# Proteins in human abdominal drain fluid on day 2 after gastrointestinal surgery without leakage [1-423 of 1271]

Peritoneal fluid was collected from abdominal drains on the second postoperative day. The patients underwent gastrointestinal surgery and had no anastomotic leak afterwards. Drain fluid is an exudate that mixes plasma proteins with material from blood cells, immune cells and the wound.

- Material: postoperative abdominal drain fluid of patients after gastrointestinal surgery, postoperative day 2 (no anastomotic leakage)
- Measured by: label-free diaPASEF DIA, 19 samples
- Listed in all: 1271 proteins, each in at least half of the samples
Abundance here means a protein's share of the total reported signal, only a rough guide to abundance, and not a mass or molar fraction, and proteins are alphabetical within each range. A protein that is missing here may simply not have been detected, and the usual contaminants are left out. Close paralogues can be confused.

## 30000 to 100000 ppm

| gene | accession |
| --- | --- |
| ALB | P02768 |
| HBB | P68871 |
| HPX | P02790 |
| IGHG1 | P01857 |
| IGKC | P01834 |
| SERPINA1 | P01009 |
| TF | P02787 |

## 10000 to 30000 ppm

| symbol | accession |
| --- | --- |
| A2M | P01023 |
| C3 | P01024 |
| DEFA1/DEFA3 | P59665 |
| FGB | P02675 |
| HBD | P02042 |
| HP/HPR | P00738 |
| IGHA1 | P01876 |
| IGHG2 | P01859 |
| IGKV3-11 | P04433 |
| IGKV3-20 | P01619 |
| IGLL5 | B9A064 |
| SERPINA3 | P01011 |

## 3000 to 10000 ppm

| gene name | accession |
| --- | --- |
| A1BG | P04217 |
| ACTB/ACTG1 | P60709 |
| ACTG2 | P63267 |
| AHSG | P02765 |
| AMBP | P02760 |
| APOA1 | P02647 |
| APOB | P04114 |
| APOH | P02749 |
| AZGP1 | P25311 |
| C4A/C4B | P0C0L4 |
| C4BPA | P04003 |
| C9 | P02748 |
| CA1 | P00915 |
| CFB | P00751 |
| CFH | P08603 |
| CP | P00450 |
| CRP | P02741 |
| FGA | P02671 |
| FGG | P02679 |
| GAPDH | P04406 |
| GC | P02774 |
| H4C1 | P62805 |
| HBA1 | P69905 |
| HRG | P04196 |
| IGHG3 | P01860 |
| IGHG4 | P01861 |
| IGHM | P01871 |
| IGHV3-23 | P01764 |
| IGHV3-74 | A0A0B4J1X5 |
| IGHV4-39/IGHV4-34/IGHV4-38-2 | P01824 |
| IGHV6-1 | A0A0B4J1U7 |
| IGKV3D-20 | A0A0C4DH25 |
| IGKV4-1 | P06312 |
| IGLC3 | P0DOY3 |
| ITIH2 | P19823 |
| ITIH4 | Q14624 |
| KNG1 | P01042 |
| ORM1 | P02763 |
| PLG | P00747 |
| S100A8 | P05109 |
| SAA4 | P35542 |
| SERPINC1 | P01008 |
| SERPING1 | P05155 |
| TTR | P02766 |
| VTN | P04004 |

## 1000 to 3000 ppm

| symbol | protein id |
| --- | --- |
| A0A0G2JRQ6 | A0A0G2JRQ6 |
| AFM | P43652 |
| AGT | P01019 |
| APCS | P02743 |
| APOA4 | P06727 |
| APOC1 | P02654 |
| APOD | P05090 |
| APOE | P02649 |
| C1QA | P02745 |
| C1QB | P02746 |
| C1QC | P02747 |
| C1S | P09871 |
| C4B | P0C0L5 |
| C5 | P01031 |
| C7 | P10643 |
| C8A | P07357 |
| CA2 | P00918 |
| CAT | P04040 |
| CD5L | O43866 |
| CFI | P05156 |
| CLU | P10909 |
| ELANE | P08246 |
| F12 | P00748 |
| F2 | P00734 |
| FN1 | P02751 |
| GSN | P06396 |
| H2AC21 | Q8IUE6 |
| H2BC12/H2BC12L/H2BC5/… | O60814 |
| IGHA2 | P01877 |
| IGHV1OR15-1 | A0A075B7D0 |
| IGHV2-70D | A0A0C4DH43 |
| IGHV3-49 | A0A0A0MS15 |
| IGHV3-64D | A0A0J9YX35 |
| IGHV3-7 | P01780 |
| IGHV3OR16-12 | A0A075B7B8 |
| IGKV1-5 | P01602 |
| IGKV2-24 | A0A0C4DH68 |
| IGLV1-51 | P01701 |
| IGLV7-46/IGLV7-43 | A0A075B6I9 |
| ITIH1 | P19827 |
| JCHAIN | P01591 |
| LCN2 | P80188 |
| LRG1 | P02750 |
| LTF | P02788 |
| LUM | P51884 |
| LYZ | P61626 |
| ORM2 | P19652 |
| PFN1 | P07737 |
| PKM | P14618 |
| PLTP | P55058 |
| PON1 | P27169 |
| POTEKP | Q9BYX7 |
| PRDX2 | P32119 |
| PRTN3 | P24158 |
| RBP4 | P02753 |
| S100A9 | P06702 |
| SAA1/SAA2 | P0DJI8 |
| SAA2 | P0DJI9 |
| SERPINA6 | P08185 |
| SERPIND1 | P05546 |
| SERPINF1 | P36955 |
| SERPINF2 | P08697 |
| TIMP1 | P01033 |

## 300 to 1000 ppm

| symbol | accession |
| --- | --- |
| ALDOA | P04075 |
| APOA2 | P02652 |
| APOL1 | O14791 |
| APOM | O95445 |
| ARF3/ARF1 | P61204 |
| ARHGDIB | P52566 |
| ARPC5 | O15511 |
| ATRN | O75882 |
| AZU1 | P20160 |
| BLVRB | P30043 |
| BPGM | P07738 |
| C1R | P00736 |
| C2 | P06681 |
| C6 | P13671 |
| C8B | P07358 |
| C8G | P07360 |
| CAMP | P49913 |
| CD14 | P08571 |
| CFD | P00746 |
| CFHR1 | Q03591 |
| CFHR2 | P36980 |
| CFL1 | P23528 |
| CFP | P27918 |
| CLEC3B | P05452 |
| COL1A1 | P02452 |
| CORO1A | P31146 |
| CPB2 | Q96IY4 |
| CPN1 | P15169 |
| CPN2 | P22792 |
| CST3 | P01034 |
| CTSB | P07858 |
| CTSG | P08311 |
| ECM1 | Q16610 |
| EEF1A1/EEF1A2/EEF1A1P5 | P68104 |
| EFEMP1 | Q12805 |
| ENO1 | P06733 |
| FBLN1 | P23142 |
| FCN3 | O75636 |
| GPI | P06744 |
| GPX3 | P22352 |
| GSTO1 | P78417 |
| GSTP1 | P09211 |
| H1-4/H1-2 | P10412 |
| H1-5 | P16401 |
| H2AC4/H2AC11/H2AC7/… | P04908 |
| H3-7 | Q5TEC6 |
| HABP2 | Q14520 |
| HBG1/HBG2 | P69891 |
| HBG2 | P69892 |
| HNRNPAB | Q99729 |
| HPR | P00739 |
| HSPA1A/HSPA1B | P0DMV8 |
| HSPA8 | P11142 |
| IGFALS | P35858 |
| IGHD | P01880 |
| IGHV1-2 | P23083 |
| IGHV2-26 | A0A0B4J1V2 |
| IGHV3-13 | P01766 |
| IGHV3-15 | A0A0B4J1V0 |
| IGHV3-33 | P01772 |
| IGHV3-38 | A0A0C4DH36 |
| IGHV3-43 | A0A0B4J1X8 |
| IGHV3-64 | A0A075B6Q5 |
| IGHV3-72 | A0A0B4J1Y9 |
| IGHV3-9 | P01782 |
| IGHV5-10-1 | A0A0J9YXX1 |
| IGHV5-51 | A0A0C4DH38 |
| IGKV1-17 | P01599 |
| IGKV1D-33/IGKV1-33 | P01593 |
| IGKV2-28/IGKV2D-28 | A0A075B6P5 |
| IGKV3D-15 | A0A087WSY6 |
| IGLL1 | P15814 |
| IGLV1-40 | P01703 |
| IGLV1-44/IGLV1-47 | P01699 |
| IGLV2-18 | A0A075B6J9 |
| IGLV2-23 | P01705 |
| IGLV3-19 | P01714 |
| IGLV3-21 | P80748 |
| IGLV8-61 | A0A075B6I0 |
| IGLV9-49 | A0A0B4J1Y8 |
| ITGB2 | P05107 |
| ITIH3 | Q06033 |
| KLKB1 | P03952 |
| LBP | P18428 |
| LCP1 | P13796 |
| LDHA | P00338 |
| LDHB | P07195 |
| MMP9 | P14780 |
| MNDA | P41218 |
| MPO | P05164 |
| MSN | P26038 |
| PGD | P52209 |
| PGK1 | P00558 |
| PGLYRP1 | O75594 |
| PGLYRP2 | Q96PD5 |
| PON3 | Q15166 |
| PPIA | P62937 |
| PRDX6 | P30041 |
| PRG4 | Q92954 |
| PROS1 | P07225 |
| QSOX1 | O00391 |
| RAC2 | P15153 |
| RAN | P62826 |
| RHOA | P61586 |
| RNASE3 | P12724 |
| RUVBL2 | Q9Y230 |
| S100A6 | P06703 |
| SELENBP1 | Q13228 |
| SELENOP | P49908 |
| SERPINA4 | P29622 |
| SERPINA7 | P05543 |
| SERPINB1 | P30740 |
| SLC4A1 | P02730 |
| SOD3 | P08294 |
| TALDO1 | P37837 |
| TKT | P29401 |
| TPI1 | P60174 |
| UBB/UBC/RPS27A/… | P0CG47 |
| YWHAZ | P63104 |

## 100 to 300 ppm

| gene name | accession |
| --- | --- |
| ACP1 | P24666 |
| ACTBL2 | Q562R1 |
| ACTN1 | P12814 |
| ACTN4 | O43707 |
| ACTR2 | P61160 |
| ACTR3 | P61158 |
| ADIPOQ | Q15848 |
| AHCY | P23526 |
| AHNAK | Q09666 |
| AK1 | P00568 |
| ALAD | P13716 |
| ANK1 | P16157 |
| ANXA1 | P04083 |
| ANXA2 | P07355 |
| ANXA3 | P12429 |
| APMAP | Q9HDC9 |
| APOC3 | P02656 |
| APOC4 | P55056 |
| ARF4/ARF5 | P18085 |
| ARHGAP25 | P42331 |
| ARHGDIA | P52565 |
| ARPC1B | O15143 |
| ARPC2 | O15144 |
| ARPC3 | O15145 |
| ARPC4 | P59998 |
| B2M | P61769 |
| BCHE | P06276 |
| BPI | P17213 |
| BTD | P43251 |
| C1RL | Q9NZP8 |
| C4BPB | P20851 |
| CA3 | P07451 |
| CALR | P27797 |
| CAP1 | Q01518 |
| CAPG | P40121 |
| CAPN1 | P07384 |
| CAPN2 | P17655 |
| CAPZB | P47756 |
| CCT8 | P50990 |
| CD163 | Q86VB7 |
| CD44 | P16070 |
| CDH5 | P33151 |
| CFHR3/CFHR4 | Q02985 |
| CFHR4 | Q92496 |
| CFHR5 | Q9BXR6 |
| CHI3L1 | P36222 |
| CKM | P06732 |
| CLC | Q05315 |
| CLIC1 | O00299 |
| CLTC | Q00610 |
| CNDP1 | Q96KN2 |
| COL1A2 | P08123 |
| COL3A1 | P02461 |
| COL6A1 | P12109 |
| COL6A3 | P12111 |
| COTL1 | Q14019 |
| CRTAC1 | Q9NQ79 |
| CSF1R | P07333 |
| CTSD | P07339 |
| DDT | P30046 |
| EEF2 | P13639 |
| EFHD2 | Q96C19 |
| EPB42 | P16452 |
| EZR | P15311 |
| F10 | P00742 |
| F11 | P03951 |
| F13B | P05160 |
| F9 | P00740 |
| FCGBP | Q9Y6R7 |
| FERMT3 | Q86UX7 |
| FETUB | Q9UGM5 |
| FLNA | P21333 |
| G6PD | P11413 |
| GCA | P28676 |
| GDI2 | P50395 |
| GNAI2 | P04899 |
| GPLD1 | P80108 |
| GSR | P00390 |
| GYG1 | P46976 |
| H3C1/H3-3A/H3-4/… | P68431 |
| HGFAC | Q04756 |
| HMGB1 | P09429 |
| HMGB2 | P26583 |
| HNRNPA2B1 | P22626 |
| HSP90AA1 | P07900 |
| HSP90AB1 | P08238 |
| HSP90B1 | P14625 |
| HSPA5 | P11021 |
| HSPG2 | P98160 |
| IGFBP2 | P18065 |
| IGFBP3 | P17936 |
| IGFBP6 | P24592 |
| IGHV1-18 | A0A0C4DH31 |
| IGHV1-3 | A0A0C4DH29 |
| IGHV2-5 | P01817 |
| IGHV4-28 | A0A0C4DH34 |
| IGKV1-16 | P04430 |
| IGKV1-39/IGKV1D-39 | P01597 |
| IGKV6-21 | A0A0C4DH24 |
| IGLC7 | A0M8Q6 |
| IGLV1-36 | A0A0B4J1U3 |
| IGLV2-33 | A0A075B6J2 |
| IGLV3-16/IGLV3-10 | A0A075B6K0 |
| IGLV3-25 | P01717 |
| IGLV3-27 | P01718 |
| IGLV3-9 | A0A075B6K5 |
| IGLV5-45 | A0A087WSX0 |
| LGALS3BP | Q08380 |
| LPA | P08519 |
| LTA4H | P09960 |
| LYVE1 | Q9Y5Y7 |
| MACROH2A1 | O75367 |
| MASP2 | O00187 |
| MBL2 | P11226 |
| MDH1 | P40925 |
| MIF | P14174 |
| MMP8 | P22894 |
| MST1 | P26927 |
| MYH9 | P35579 |
| MYL12B/MYL12A | O14950 |
| NAMPT | P43490 |
| NAPRT | Q6XQN6 |
| NCF1B/NCF1 | A6NI72 |
| NME1/NME2 | P15531 |
| OGN | P20774 |
| PARK7 | Q99497 |
| PCBP1 | Q15365 |
| PCOLCE | Q15113 |
| PEBP1 | P30086 |
| PGAM2/PGAM1 | P15259 |
| PIGR | P01833 |
| PNP | P00491 |
| PPIB | P23284 |
| PRDX1 | Q06830 |
| PRDX5 | P30044 |
| PSMA1 | P25786 |
| PSMA4 | P25789 |
| PSMA7 | O14818 |
| PSME1 | Q06323 |
| PTGDS | P41222 |
| PYGL | P06737 |
| PZP | P20742 |
| RAB5A/RAB5C/RAB5B | P20339 |
| RAB6A/RAB6B | P20340 |
| RAB7A | P51149 |
| RAP1B/RAP1A | P61224 |
| RNASE1 | P07998 |
| RNASE2 | P10153 |
| S100A12 | P80511 |
| S100A4 | P26447 |
| SELL | P14151 |
| SERPINA10 | Q9UK55 |
| SERPINA5 | P05154 |
| SH3BGRL3 | Q9H299 |
| SHBG | P04278 |
| SLC2A1 | P11166 |
| SNCA | P37840 |
| SOD1 | P00441 |
| SPTA1 | P02549 |
| SPTB | P11277 |
| STOM | P27105 |
| TAGLN2 | P37802 |
| TGFBI | Q15582 |
| THBS1 | P07996 |
| TNC | P24821 |
| TNXB | P22105 |
| TXN | P10599 |
| UBA1 | P22314 |
| VCAN | P13611 |
| VCL | P18206 |
| VCP | P55072 |
| VIM | P08670 |
| VSIG4 | Q9Y279 |
| VWF | P04275 |
| WDR1 | O75083 |
| YWHAB | P31946 |
| YWHAG | P61981 |

Plasma proteins dominate the list, led by albumin, immunoglobulins, hemopexin, transferrin and serpins. C-reactive protein ranks among the abundant proteins, consistent with the acute-phase response to surgery. Hemoglobin reflects blood in the drain fluid.